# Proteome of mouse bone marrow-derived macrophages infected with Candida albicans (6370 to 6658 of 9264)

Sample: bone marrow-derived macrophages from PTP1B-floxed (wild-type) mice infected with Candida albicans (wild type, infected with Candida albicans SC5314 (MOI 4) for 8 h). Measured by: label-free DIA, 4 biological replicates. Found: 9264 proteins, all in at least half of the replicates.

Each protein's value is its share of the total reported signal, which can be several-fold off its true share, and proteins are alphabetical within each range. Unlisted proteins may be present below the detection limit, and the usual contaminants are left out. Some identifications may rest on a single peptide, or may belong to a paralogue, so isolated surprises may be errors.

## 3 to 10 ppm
Symbol,Protein id,Protein,Organism
Abhd10,Q6PE15,"Palmitoyl-protein thioesterase ABHD10, mitochondrial",Mus musculus
ABP140,Q59VY2,tRNA N(3)-methylcytidine methyltransferase,Candida albicans
ACP12,Q5AHH7,Acyl carrier protein,Candida albicans
Afg1l,Q3V384,AFG1-like ATPase,Mus musculus
Agtrap,Q9WVK0,Type-1 angiotensin II receptor-associated protein,Mus musculus
Alg11,Q3TZM9,"GDP-Man:Man(3)GlcNAc(2)-PP-Dol alpha-1,2-mannosyltransferase",Mus musculus
Alg9,Q8VDI9,"Alpha-1,2-mannosyltransferase ALG9",Mus musculus
Ap3m2,Q8R2R9,AP-3 complex subunit mu-2,Mus musculus
Aph1a,Q8BVF7,Gamma-secretase subunit APH-1A,Mus musculus
Arf2,Q8BSL7,ADP-ribosylation factor 2,Mus musculus
Arfip2,Q8K221,Arfaptin-2,Mus musculus
Ascc1,Q9D8Z1,Activating signal cointegrator 1 complex subunit 1,Mus musculus
Ash2l,Q91X20,Set1/Ash2 histone methyltransferase complex subunit ASH2,Mus musculus
ATM1,Q59R09,"Iron-sulfur clusters transporter ATM1, mitochondrial",Candida albicans
Bod1l,E9Q6J5,Biorientation of chromosomes in cell division protein 1-like 1,Mus musculus
BOI2,A0A1D8PRW9,Boi2p,Candida albicans
Borcs5,Q9D920,BLOC-1-related complex subunit 5,Mus musculus
Bsdc1,Q80Y55,BSD domain-containing protein 1,Mus musculus
Bud23,Q9CY21,18S rRNA (guanine-N(7))-methyltransferase,Mus musculus
CAALFM_C405640CA,A0A1D8PMD0,1-(5-phosphoribosyl)-5-[(5-phosphoribosylamino)methylideneamino] imidazole-4-carboxamide isomerase,Candida albicans
CAK1,A0A1D8PH53,Cyclin-dependent protein kinase-activating kinase,Candida albicans
Calhm2,Q8VEC4,Calcium homeostasis modulator protein 2,Mus musculus
Capn5,O08688,Calpain-5,Mus musculus
CBP4,Q59QC6,Assembly factor CBP4,Candida albicans
Ccdc86,Q9JJ89,Coiled-coil domain-containing protein 86,Mus musculus
Ccnb1,P24860,G2/mitotic-specific cyclin-B1,Mus musculus
CDC24,A0A1D8PNB5,Rho family guanine nucleotide exchange factor,Candida albicans
Cdk7,Q03147,Cyclin-dependent kinase 7,Mus musculus
CDR11,A0A1D8PK15,Cdr11p,Candida albicans
Cebpz,P53569,CCAAT/enhancer-binding protein zeta,Mus musculus
Cgas,Q8C6L5,Cyclic GMP-AMP synthase,Mus musculus
Chchd6,Q91VN4,MICOS complex subunit Mic25,Mus musculus
CHO1,A0A1D8PF32,CDP-diacylglycerol--serine O-phosphatidyltransferase,Candida albicans
CHO2,Q59LV5,Phosphatidylethanolamine N-methyltransferase,Candida albicans
CHR1,Q9Y7C4,ATP-dependent RNA helicase CHR1,Candida albicans
Clec2d,Q91V08,C-type lectin domain family 2 member D,Mus musculus
Clec4d,Q9Z2H6,C-type lectin domain family 4 member D,Mus musculus
Cmc2,Q8K199,COX assembly mitochondrial protein 2 homolog,Mus musculus
COQ2,A0A1D8PU83,"4-hydroxybenzoate polyprenyltransferase, mitochondrial",Candida albicans
COX17,A0A1D8PGA3,Copper metallochaperone,Candida albicans
Cox20,Q9D7J4,"Cytochrome c oxidase assembly protein COX20, mitochondrial",Mus musculus
CPA1,Q5AML6,Carbamoyl phosphate synthase arginine-specific small chain,Candida albicans
CRL1,Q5A904,Rho family GTPase,Candida albicans
Crtap,Q9CYD3,Cartilage-associated protein,Mus musculus
Csnk1g3,Q8C4X2,Casein kinase I isoform gamma-3,Mus musculus
Cuedc2,Q9CXX9,CUE domain-containing protein 2,Mus musculus
Daam1,Q8BPM0,Disheveled-associated activator of morphogenesis 1,Mus musculus
DAP1,Q5A6R5,Dap1p,Candida albicans
Dimt1,Q9D0D4,Dimethyladenosine transferase,Mus musculus
Dip2c,B2RQ71,B2Dip2c protein,Mus musculus
Dnttip2,Q8R2M2,Deoxynucleotidyltransferase terminal-interacting protein 2,Mus musculus
DOM34,A0A1D8PSD0,Protein DOM34 homolog,Candida albicans
Dtymk,P97930,Thymidylate kinase,Mus musculus
Eaf1,Q9D4C5,ELL-associated factor 1,Mus musculus
ECM42,Q5AH38,"Arginine biosynthesis bifunctional protein ArgJ, mitochondrial",Candida albicans
Efr3b,Q6ZQ18,Protein EFR3 homolog B,Mus musculus
EHT1,A0A1D8PD05,Medium-chain fatty acid ethyl ester synthase/esterase,Candida albicans
Elovl5,Q8BHI7,Very long chain fatty acid elongase 5,Mus musculus
Elp4,Q9ER73,Elongator complex protein 4,Mus musculus
Enpp1,P06802,Ectonucleotide pyrophosphatase/phosphodiesterase family member 1,Mus musculus
Ergic2,Q9CR89,Endoplasmic reticulum-Golgi intermediate compartment protein 2,Mus musculus
Fam114a1,Q9D281,Protein Noxp20,Mus musculus
Fbln1,Q08879,Fibulin-1,Mus musculus
Fbxo7,Q3U7U3,F-box only protein 7,Mus musculus
Fdft1,P53798,Squalene synthase,Mus musculus
FLC2,A0A1D8PTE4,Flavin adenine dinucleotide transporter,Candida albicans
FMA1,A0A1D8PDA4,Fma1p,Candida albicans
Fnbp4,Q6ZQ03,Formin-binding protein 4,Mus musculus
Fyttd1,Q91Z49,UAP56-interacting factor,Mus musculus
Gabarap,Q9DCD6,Gamma-aminobutyric acid receptor-associated protein,Mus musculus
Galt,Q03249,Galactose-1-phosphate uridylyltransferase,Mus musculus
GAP6,A0A1D8PNP3,Amino-acid permease GAP6,Candida albicans
Gfer,P56213,FAD-linked sulfhydryl oxidase ALR,Mus musculus
GLO2,A0A1D8PID4,hydroxyacylglutathione hydrolase,Candida albicans
Gpr137b,Q8BNQ3,Integral membrane protein GPR137B,Mus musculus
GRR1,A0A1D8PP13,SCF ubiquitin ligase complex subunit,Candida albicans
Gtf3c1,Q8K284,General transcription factor 3C polypeptide 1,Mus musculus
Guk1,Q64520,Guanylate kinase,Mus musculus
GYP2,A0A1D8PMC9,Oxidant-induced cell-cycle arrest protein 5,Candida albicans
H2-Aa,P14434,"H-2 class II histocompatibility antigen, A-B alpha chain",Mus musculus
HAT1,Q59VF4,Histone acetyltransferase type B catalytic subunit,Candida albicans
HBR3,Q59SR4,20S-pre-rRNA D-site endonuclease NOB1,Candida albicans
Hdac3,O88895,Histone deacetylase 3,Mus musculus
Hdhd5,Q91WM2,Haloacid dehalogenase-like hydrolase domain-containing 5,Mus musculus
Hikeshi,Q9DD02,Protein Hikeshi,Mus musculus
HLJ1,A0A1D8PRI1,Type I HSP40 co-chaperone,Candida albicans
Hs2st1,Q8R3H7,Heparan sulfate 2-O-sulfotransferase 1,Mus musculus
Ifitm2,Q99J93,Interferon-induced transmembrane protein 2,Mus musculus
Ifngr1,P15261,Interferon gamma receptor 1,Mus musculus
Ints10,Q8K2A7,Integrator complex subunit 10,Mus musculus
Ints11,Q9CWS4,Integrator complex subunit 11,Mus musculus
Ints4,Q8CIM8,Integrator complex subunit 4,Mus musculus
Ints5,Q8CHT3,Integrator complex subunit 5,Mus musculus
ISW2,Q5A310,ISWI chromatin-remodeling complex ATPase ISW2,Candida albicans
Isy1,Q69ZQ2,Pre-mRNA-splicing factor ISY1 homolog,Mus musculus
Itfg1,Q99KW9,T-cell immunomodulatory protein,Mus musculus
Jmjd6,Q9ERI5,Bifunctional arginine demethylase and lysyl-hydroxylase JMJD6,Mus musculus
KAP120,A0A1D8PRI4,Kap120p,Candida albicans
Kdsr,Q6GV12,3-ketodihydrosphingosine reductase,Mus musculus
Kif2c,Q922S8,Kinesin-like protein KIF2C,Mus musculus
KIP4,Q5A3K5,Kip4p,Candida albicans
Lage3,Q9CR70,EKC/KEOPS complex subunit Lage3,Mus musculus
Lair1,Q8BG84,Leukocyte-associated immunoglobulin-like receptor 1,Mus musculus
Lars2,Q8VDC0,"Probable leucine--tRNA ligase, mitochondrial",Mus musculus
LEM3,A0A1D8PHB8,Lem3p,Candida albicans
Lrsam1,Q80ZI6,E3 ubiquitin-protein ligase LRSAM1,Mus musculus
Ltv1,Q6NSQ7,Protein LTV1 homolog,Mus musculus
Lyar,Q08288,Cell growth-regulating nucleolar protein,Mus musculus
Mcat,Q8R3F5,"Malonyl-CoA-acyl carrier protein transacylase, mitochondrial",Mus musculus
Mcub,Q810S1,"Calcium uniporter regulatory subunit MCUb, mitochondrial",Mus musculus
MDE1,Q5AG73,Methylthioribulose-1-phosphate dehydratase,Candida albicans
Mecp2,Q9Z2D6,Methyl-CpG-binding protein 2,Mus musculus
MED1,Q5AHH0,Mediator of RNA polymerase II transcription subunit 1,Candida albicans
Med12,A2AGH6,Mediator of RNA polymerase II transcription subunit 12,Mus musculus
MED14,Q5AG31,Mediator of RNA polymerase II transcription subunit 14,Candida albicans
MED20,A0A1D8PLN4,Mediator of RNA polymerase II transcription subunit 20,Candida albicans
Med23,Q80YQ2,Mediator of RNA polymerase II transcription subunit 23,Mus musculus
MEF2,Q5AAV3,"Ribosome-releasing factor 2, mitochondrial",Candida albicans
Mettl1,Q9Z120,tRNA (guanine-N(7)-)-methyltransferase,Mus musculus
Mfsd8,Q8BH31,Major facilitator superfamily domain-containing protein 8,Mus musculus
Mgat5,Q8R4G6,"Alpha-1,6-mannosylglycoprotein 6-beta-N-acetylglucosaminyltransferase A",Mus musculus
MNN10,Q59UR2,"Alpha-1,6-mannosyltransferase",Candida albicans
Mphosph10,Q810V0,U3 small nucleolar ribonucleoprotein protein MPP10,Mus musculus
Mrpl16,Q99N93,Large ribosomal subunit protein uL16m,Mus musculus
Mrpl18,Q9CQL5,Large ribosomal subunit protein uL18m,Mus musculus
MRPL33,A0A1D8PJ23,Mitochondrial 54S ribosomal protein YmL33,Candida albicans
Mrpl38,Q8K2M0,Large ribosomal subunit protein mL38,Mus musculus
Mrpl43,Q99N89,Large ribosomal subunit protein mL43,Mus musculus
Mrpl44,Q9CY73,Large ribosomal subunit protein mL44,Mus musculus
Mrps28,Q9CY16,Small ribosomal subunit protein bS1m,Mus musculus
Mrps31,Q61733,Small ribosomal subunit protein mS31,Mus musculus
Mrrf,Q9D6S7,"Ribosome-recycling factor, mitochondrial",Mus musculus
MSO1,Q5A3M2,Mso1p,Candida albicans
MST1,A0A1D8PCV0,threonine--tRNA ligase,Candida albicans
Mta1,Q8K4B0,Metastasis-associated protein MTA1,Mus musculus
Naa30,Q8CES0,N-alpha-acetyltransferase 30,Mus musculus
Naa35,Q6PHQ8,"N-alpha-acetyltransferase 35, NatC auxiliary subunit",Mus musculus
Naprt,Q8CC86,Nicotinate phosphoribosyltransferase,Mus musculus
Ncapg2,Q6DFV1,Condensin-2 complex subunit G2,Mus musculus
Nek6,Q9ES70,Serine/threonine-protein kinase Nek6,Mus musculus
Nkiras2,Q9CR56,NF-kappa-B inhibitor-interacting Ras-like protein 2,Mus musculus
Nol10,Q5RJG1,Nucleolar protein 10,Mus musculus
Nol11,Q8BJW5,Nucleolar protein 11,Mus musculus
Nol7,Q9D7Z3,U3 small nucleolar RNA-associated protein NOL7,Mus musculus
Nol9,Q3TZX8,Polynucleotide 5'-hydroxyl-kinase NOL9,Mus musculus
NOP9,Q59QH0,Nucleolar protein 9,Candida albicans
NOT5,A0A1D8PE87,General negative regulator of transcription subunit,Candida albicans
Nr2c2ap,Q3TV70,Nuclear receptor 2C2-associated protein,Mus musculus
orf19.10152,A0A1D8PTI0,mRNA splicing protein,Candida albicans
orf19.10223,Q5AF99,Guanine nucleotide exchange factor,Candida albicans
orf19.10602,A0A1D8PMS0,Uncharacterized protein,Candida albicans
orf19.10807,Q5A937,Mitochondrial 37S ribosomal protein RSM27,Candida albicans
orf19.11012,A0A1D8PHE6,Altered inheritance rate of mitochondria protein 29,Candida albicans
orf19.11019,A0A1D8PH92,Vacuolar membrane protein,Candida albicans
orf19.11032,Q59ZH1,Thioesterase domain-containing protein,Candida albicans
orf19.11421,A0A1D8PNZ8,ER membrane protein complex subunit 2,Candida albicans
orf19.11488,Q5AK15,Putative dephospho-CoA kinase,Candida albicans
orf19.11496,A0A1D8PP60,Uncharacterized protein,Candida albicans
orf19.11670,A0A1D8PPG2,ADF-H domain-containing protein,Candida albicans
orf19.11679,A0A1D8PPE5,Nucleoporin NDC1,Candida albicans
orf19.11815,Q5AG39,Uncharacterized protein,Candida albicans
orf19.12176,A0A1D8PL79,tRNA adenylyltransferase,Candida albicans
orf19.12270,Q5APF8,inorganic diphosphatase,Candida albicans
orf19.12483,Q5AKW1,Uncharacterized protein,Candida albicans
orf19.12604,A0A1D8PR90,Uncharacterized protein,Candida albicans
orf19.12866,Q5A7Q5,NEDD8-conjugating protein,Candida albicans
orf19.12897,Q5A7M4,Oxidant-induced cell-cycle arrest protein 5,Candida albicans
orf19.12956,A0A1D8PPV9,WAC domain-containing protein,Candida albicans
orf19.13180,Q5A8J1,MoaB/Mog domain-containing protein,Candida albicans
orf19.13643,Q5AAP7,ER membrane protein complex subunit 7 beta-sandwich domain-containing protein,Candida albicans
orf19.13769,Q5A352,Vacuolar protein 14 C-terminal Fig4-binding domain-containing protein,Candida albicans
orf19.13790,Q5A331,AAA family ATPase,Candida albicans
orf19.14110,Q5ADM3,Putative helicase,Candida albicans
orf19.2639.2,A0A1D8PNP9,Sm-like protein,Candida albicans
orf19.3516,A0A1D8PT01,Mitochondrial fission process protein 1,Candida albicans
orf19.6198.1,A0A1D8PDZ3,DUF1748-domain-containing protein,Candida albicans
orf19.6608,A0A1D8PTZ7,DDE-1 domain-containing protein,Candida albicans
orf19.7149,A0A1D8PRJ8,F-box domain-containing protein,Candida albicans
orf19.7197,A0A1D8PRF4,Nucleolar complex-associated protein 3,Candida albicans
orf19.7884,A0A1D8PJH2,Mitochondrial pyruvate carrier,Candida albicans
orf19.8186,A0A1D8PSS6,JmjC domain-containing protein,Candida albicans
orf19.8628,A0A1D8PD51,Exosome non-catalytic core subunit,Candida albicans
orf19.8732,A0A1D8PF76,ApbA_C domain-containing protein,Candida albicans
orf19.8755,Q59TT2,DOPA-dioxygenase,Candida albicans
orf19.8884,Q59TN2,Exosome non-catalytic core subunit,Candida albicans
orf19.8981,Q59YC3,Ca(2+)-binding ATP:ADP antiporter,Candida albicans
orf19.9177,A0A1D8PJF3,Kri1-like C-terminal domain-containing protein,Candida albicans
orf19.9298,A0A1D8PJ67,HMG box domain-containing protein,Candida albicans
orf19.9330,A0A1D8PIN6,Dolichyl-diphosphooligosaccharide--protein glycosyltransferase subunit OST2,Candida albicans
orf19.9816,Q59Z24,DNA-directed RNA polymerase subunit,Candida albicans
ORM1,Q5A8J7,Sphingolipid homeostasis protein,Candida albicans
PAM18,Q59SI2,Mitochondrial import inner membrane translocase subunit TIM14,Candida albicans
Papss2,O88428,Bifunctional 3'-phosphoadenosine 5'-phosphosulfate synthase 2,Mus musculus
Parg,O88622,Poly(ADP-ribose) glycohydrolase,Mus musculus
Pcmtd1,P59913,Protein-L-isoaspartate O-methyltransferase domain-containing protein 1,Mus musculus
Pdcl,Q9DBX2,Phosducin-like protein,Mus musculus
PET100,A0A1D8PES2,Pet100p,Candida albicans
PGA45,Q5AA33,Predicted GPI-anchored protein 45,Candida albicans
Phaf1,Q922R1,Phagosome assembly factor 1,Mus musculus
Phip,Q8VDD9,PH-interacting protein,Mus musculus
Pik3ca,P42337,"Phosphatidylinositol 4,5-bisphosphate 3-kinase catalytic subunit alpha isoform",Mus musculus
Polr2i,P60898,DNA-directed RNA polymerase II subunit RPB9,Mus musculus
Ppp2r2d,Q925E7,Serine/threonine-protein phosphatase 2A 55 kDa regulatory subunit B delta isoform,Mus musculus
Praf2,Q9JIG8,PRA1 family protein 2,Mus musculus
Prorsd1,Q9D820,Prolyl-tRNA synthetase associated domain-containing protein 1,Mus musculus
PRS,A0A1D8PRZ3,proline--tRNA ligase,Candida albicans
Prune2,Q52KR3,Protein prune homolog 2,Mus musculus
Psme3ip1,Q91WE2,PSME3-interacting protein,Mus musculus
Psmg4,P0C7N9,Proteasome assembly chaperone 4,Mus musculus
PSP1,A0A1D8PF34,Psp1p,Candida albicans
Ptp4a1,Q63739,Protein tyrosine phosphatase type IVA 1,Mus musculus
Pvr,Q8BVF6,Q8Ig-like domain-containing protein,Mus musculus
Qsox2,Q3TMX7,Sulfhydryl oxidase 2,Mus musculus
RAD27,Q5A6K8,Flap endonuclease 1,Candida albicans
RAT1,Q5AMG5,5'-3' exoribonuclease 2,Candida albicans
RAX2,A0A1D8PFE5,Polarized growth protein RAX2,Candida albicans
Rchy1,Q9CR50,RING finger and CHY zinc finger domain-containing protein 1,Mus musculus
RCK2,A0A1D8PI07,Serine/threonine protein kinase,Candida albicans
Rexo4,Q6PAQ4,RNA exonuclease 4,Mus musculus
RFX2,Q5AMQ6,RFX-like DNA-binding protein RFX2,Candida albicans
RIO2,Q5A396,non-specific serine/threonine protein kinase,Candida albicans
RLP24,Q59SI1,Ribosome biogenesis protein RLP24,Candida albicans
Rnf123,Q5XPI3,E3 ubiquitin-protein ligase RNF123,Mus musculus
RO60,O08848,RNA-binding protein Ro60,Mus musculus
RPA12,A0A1D8PHV8,DNA-directed RNA polymerase subunit,Candida albicans
RPO26,Q59QT0,DNA-directed RNA polymerase core subunit,Candida albicans
RPP1,A0A1D8PD31,RNA-binding RNA processing protein,Candida albicans
RRD2,Q59ST6,Serine/threonine-protein phosphatase 2A activator 2,Candida albicans
RRP42,A0A1D8PLY1,Exosome non-catalytic core subunit,Candida albicans
RUB1,A0A1D8PJP6,NEDD8 family protein,Candida albicans
Saal1,Q9D2C2,Protein SAAL1,Mus musculus
SCH9,Q5AHG6,Serine/threonine-protein kinase SCH9,Candida albicans
Sco2,Q8VCL2,"Protein SCO2 homolog, mitochondrial",Mus musculus
Sdf2,Q9DCT5,Stromal cell-derived factor 2,Mus musculus
SEC2,Q5AL49,Rab guanine nucleotide exchange factor SEC2,Candida albicans
SEC6,Q5A7K3,SNARE-binding exocyst subunit,Candida albicans
Septin10,Q8C650,Septin-10,Mus musculus
Sipa1l2,Q80TE4,Signal-induced proliferation-associated 1-like protein 2,Mus musculus
Slc11a1,P41251,Natural resistance-associated macrophage protein 1,Mus musculus
Slc16a1,P53986,Monocarboxylate transporter 1,Mus musculus
Slc38a9,Q8BGD6,Neutral amino acid transporter 9,Mus musculus
Slc7a1,Q09143,High affinity cationic amino acid transporter 1,Mus musculus
Slc7a5,Q9Z127,Large neutral amino acids transporter small subunit 1,Mus musculus
Slc7a6os,Q7TPE5,Probable RNA polymerase II nuclear localization protein SLC7A6OS,Mus musculus
Slc9a1,Q61165,Sodium/hydrogen exchanger 1,Mus musculus
SLM2,A0A1D8PPT0,"Phosphatidylinositol 4,5-bisphosphate-binding protein",Candida albicans
Smdt1,Q9DB10,"Essential MCU regulator, mitochondrial",Mus musculus
Smpd1,Q04519,Sphingomyelin phosphodiesterase,Mus musculus
SPE1,P78599,Ornithine decarboxylase,Candida albicans
SRP101,A0A1D8PP06,Signal recognition particle receptor subunit alpha,Candida albicans
Tab2,Q99K90,TGF-beta-activated kinase 1 and MAP3K7-binding protein 2,Mus musculus
Telo2,Q9DC40,Telomere length regulation protein TEL2 homolog,Mus musculus
Tfeb,Q9R210,Transcription factor EB,Mus musculus
Timm17a,Q9Z0V8,Mitochondrial import inner membrane translocase subunit Tim17-A,Mus musculus
Tmbim6,Q9D2C7,Bax inhibitor 1,Mus musculus
Tmed1,Q3V009,Transmembrane emp24 domain-containing protein 1,Mus musculus
Tnfrsf1b,P25119,Tumor necrosis factor receptor superfamily member 1B,Mus musculus
Toe1,Q9D2E2,Target of EGR1 protein 1,Mus musculus
Tpcn1,Q9EQJ0,Two pore calcium channel protein 1,Mus musculus
Trappc14,Q3UTZ3,Trafficking protein particle complex subunit 14,Mus musculus
TRM61,Q5A416,tRNA (adenine(58)-N(1))-methyltransferase catalytic subunit TRM61,Candida albicans
TRM8,Q5A692,tRNA (guanine-N(7)-)-methyltransferase,Candida albicans
Trmt5,Q9D0C4,tRNA (guanine(37)-N(1))-methyltransferase,Mus musculus
Tstd3,Q9D0B5,Thiosulfate sulfurtransferase/rhodanese-like domain-containing protein 3,Mus musculus
Tubgcp4,Q9D4F8,Gamma-tubulin complex component 4,Mus musculus
Tyk2,Q9R117,Non-receptor tyrosine-protein kinase TYK2,Mus musculus
Tyms,P07607,Thymidylate synthase,Mus musculus
Unc119,Q9Z2R6,Protein unc-119 homolog A,Mus musculus
Unc119b,Q8C4B4,Protein unc-119 homolog B,Mus musculus
USO1,A0A1D8PMA2,Uso1p,Candida albicans
Usp48,Q3V0C5,Ubiquitin carboxyl-terminal hydrolase 48,Mus musculus
UTP21,A0A1D8PGP2,rRNA-processing protein,Candida albicans
Vamp4,O70480,Vesicle-associated membrane protein 4,Mus musculus
Vmp1,Q99KU0,Vacuole membrane protein 1,Mus musculus
VPS13,A0A1D8PMH5,Vacuolar protein sorting-associated protein,Candida albicans
WH11,A0A1D8PHF8,Wh11p,Candida albicans
Wiz,O88286,Protein Wiz,Mus musculus
Xaf1,Q5NBU8,XIAP-associated factor 1,Mus musculus
Ylpm1,Q9R0I7,YLP motif-containing protein 1,Mus musculus
Zbtb8os,Q505B7,Protein archease,Mus musculus
Zfand2b,Q91X58,AN1-type zinc finger protein 2B,Mus musculus
Zfp36,P22893,mRNA decay activator protein ZFP36,Mus musculus
Zfp36l2,P23949,mRNA decay activator protein ZFP36L2,Mus musculus
Zftraf1,P0DW87,Zinc finger TRAF-type-containing protein 1,Mus musculus
Zmiz1,Q6P1E1,Zinc finger MIZ domain-containing protein 1,Mus musculus
Zmynd8,A2A485,"A2Zinc finger, MYND-type containing 8",Mus musculus
Znf830,Q8R1N0,Zinc finger protein 830,Mus musculus
Znrf2,Q71FD5,E3 ubiquitin-protein ligase ZNRF2,Mus musculus
Zyg11b,Q3UFS0,Protein zyg-11 homolog B,Mus musculus